**Homo sapiens PPP2R3B (Serine/threonine-protein phosphatase 2A regulatory subunit B'' subunit beta)**

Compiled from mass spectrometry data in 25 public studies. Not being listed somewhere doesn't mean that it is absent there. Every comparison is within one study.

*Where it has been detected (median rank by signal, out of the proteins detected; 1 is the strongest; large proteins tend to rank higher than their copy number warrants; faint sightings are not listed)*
- HEK293 Flp-In cells — no. 2200 of 8400 (1 study)
- left atrium — no. 2400 of 5300 (1 study)
- embryoid bodies — no. 3200 of 7200 (1 study)
- right atrium — no. 3400 of 5300 (1 study)
- foreskin fibroblasts — no. 4200 of 7200 (1 study)
- MDA-MB-231 cells — no. 4400 of 6600 (1 study)
- HT-29 cells — no. 4600 of 6800 (1 study)
- RKO cells — no. 4800 of 7000 (1 study)
- SH-SY5Y cells — no. 5400 of 8400 (1 study)
- MAST109 cells — no. 5500 of 8700 (1 study)
- Mast97 cells — no. 5700 of 8700 (1 study)
- HEK293T cells — no. 5800 of 8800 (2 studies, 5000 to 6600)
- Jurkat cells — no. 5700 of 8400 (2 studies, 5300 to 6100)
- OCI-Ly1 cells — no. 5500 of 7900 (1 study)
- NCI-H660 cells — no. 6100 of 9500 (1 study)
- HEK293 cells — no. 5700 of 8200 (1 study)
- Huh7 cells — no. 7400 of 11000 (1 study)

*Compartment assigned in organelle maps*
- actin cytoskeleton, cytosol (UniProt gives nucleus) — HEK293 cells
- cytosol (UniProt gives nucleus) — HEK293 cells

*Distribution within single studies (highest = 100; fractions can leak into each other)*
- 380 cells 100, HPB-ALL cells 99, TANOUE cells 94, MHH-CALL-4 cells 88, down to COG-LL-394h cells 32

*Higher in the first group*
- primary B cells isolated from human peripheral blood and cultured; EBV infection (2 days) vs uninfected: 1.8× (n=3)
- primary B cells isolated from human peripheral blood and cultured; EBV infection (4 days) vs uninfected: 2.1× (n=3)
- primary B cells isolated from human peripheral blood and cultured; EBV infection (7 days) vs uninfected: 1.8× (n=3)
- H9 human embryonic stem cells differentiating into induced neurons by NGN2 induction; day 12 vs day 0 of neuronal differentiation: 1.3× (n=2)
- early-stage non-small cell lung cancer tumours; squamous cell carcinoma vs adenocarcinoma: 1.3× (n=32)
- early-stage non-small cell lung cancer tumours; large cell neuroendocrine carcinoma vs adenocarcinoma: 1.8× (n=10)
- primary human myotubes differentiated in culture from skeletal muscle myoblasts in serum-free medium; day 10 vs day 1 of differentiation, without IGF1: quantified only in -IGF1 day 10 (n=4)
- primary human myotubes differentiated in culture from skeletal muscle myoblasts in serum-free medium; day 10 vs day 1 of differentiation, with IGF1: 3.1× (n=4)

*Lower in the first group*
- proliferative early-passage human IMR90 lung fibroblasts; DMAG-17 (3 days) vs untreated: quantified only in untreated (n=3)
- human LNCaP cells; compound T (48 h) vs DMSO: 1.6× (n=3)

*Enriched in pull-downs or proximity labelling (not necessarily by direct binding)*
- anti-p62 immunoprecipitates from human A549 cells vs IgG control immunoprecipitates from human A549 cells; p62 pull-down vs IgG control, untreated cells: quantified only in p62 IP untreated (n=4)
- GFP-Trap pull-downs from human HEK293 cells overexpressing EGFP-tagged constructs; EGFP-MAST1 truncation mast27 pull-down vs EGFP alone: quantified only in MAST1 trunc 27 (n=3)
- GFP-Trap pull-downs from human HEK293 cells overexpressing EGFP-tagged constructs; EGFP-MAST1 truncation mast116 pull-down vs EGFP alone: quantified only in MAST1 trunc 116 (n=3)
- GFP-Trap pull-downs from human HEK293 cells overexpressing EGFP-tagged constructs; EGFP-MAST1 truncation mast168 pull-down vs EGFP alone: quantified only in MAST1 trunc 168 (n=3)
- FLAG-GFP tandem affinity purifications from human MCF10A cells; FLAG-GFP PPP2R1A pull-down vs FLAG-GFP alone: quantified only in MCF10A PPP2R1A (n=3)
- FLAG-GFP tandem affinity purifications from human MDA-MB-231 cells; FLAG-GFP PPP2R1A pull-down vs FLAG-GFP alone: quantified only in MDA PPP2R1A (n=3)

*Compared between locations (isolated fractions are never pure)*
- Homo sapiens; fibroblasts vs iPSCs: 1.6× lower (n=3)
- Homo sapiens; HT-29 cells vs iPSCs: 1.6× lower (n=3)
- Homo sapiens; RKO cells vs iPSCs: 2.1× lower (n=3)